Zymomonas mobilis ZMO0695, Uncharacterized protein

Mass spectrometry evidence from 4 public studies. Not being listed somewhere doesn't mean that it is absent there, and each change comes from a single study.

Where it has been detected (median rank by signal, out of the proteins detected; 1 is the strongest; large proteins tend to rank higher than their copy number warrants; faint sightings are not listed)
cultured cells: rank 1100 of 1500 (2 studies, 1000 to 1100)

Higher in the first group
Zymomonas mobilis ZM4 cells grown in minimal medium with glucose vs Zymomonas mobilis ZM4 cells grown in rich medium with glucose | minimal vs rich medium, anaerobic, stationary phase | 2.1× (n=3)

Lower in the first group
cell pellets of Zymomonas mobilis ZM4 expressing Caulobacter crescentus glycosyl hydrolase GH3 | cellobiose-adapted growth vs glucose growth | 1.6× (n=3)
Zymomonas mobilis ZM4 cells grown in rich medium with glucose | aerobic vs anaerobic growth, rich medium, growth phase | 1.9× (n=3)
Zymomonas mobilis ZM4 cells grown in rich medium with glucose | aerobic vs anaerobic growth, rich medium, stationary phase | 2.4× (n=3)
Zymomonas mobilis ZM4 cultures grown anaerobically | 0.1 M isobutanol vs untreated minimal medium | 1.8× (n=4)